## NUCKS1 (Nuclear casein kinase and cyclin dependent kinase substrate 1), Sus scrofa

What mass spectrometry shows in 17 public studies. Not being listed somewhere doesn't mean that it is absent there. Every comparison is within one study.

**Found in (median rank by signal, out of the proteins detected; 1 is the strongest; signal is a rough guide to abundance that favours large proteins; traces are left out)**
* endometrium  #440 of 5100 (1 study)
* pancreas  #830 of 6500 (2 studies, 470 to 1200)
* longissimus dorsi muscle  #870 of 5100 (1 study)
* pancreatic ductal organoids  #1300 of 8300 (1 study)
* distal colon  #860 of 3200 (1 study)
* skeletal muscle  #470 of 780 (1 study)
* fermented sausage (Sus scrofa with Lactococcus lactis)  #730 of 1900 (1 study)
* peripheral blood mononuclear cells  #1000 of 2800 (1 study)
* granulosa cells  #1200 of 3700 (2 studies, 880 to 1500)
* left atrium  #1700 of 5200 (1 study)
* breast  #1100 of 2200 (1 study)
* stomach pylorus  #1300 of 3000 (1 study)
* right atrium  #1800 of 5200 (1 study)
* right ventricle  #1800 of 5000 (1 study)
* heart left ventricle  #1700 of 3500 (1 study)
* left ventricle  #2100 of 5000 (1 study)
* duodenum  #1800 of 3500 (1 study)
* proximal colon  #1900 of 3500 (1 study)
* cecum  #2000 of 3500 (1 study)
* liver  #3100 of 5600 (1 study)
* anterior pituitary cells  #3300 of 6400 (1 study)
* pituitary gland  #4200 of 6400 (1 study)

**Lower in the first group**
* 6 months vs 0 months old, large-body Lijiang pigs — longissimus dorsi muscle of large-body Lijiang pigs — 4.1-fold (n=3)
* 6 months vs 0 months old, small-body Lijiang pigs — longissimus dorsi muscle of small-body Lijiang pigs — 3.1-fold (n=3)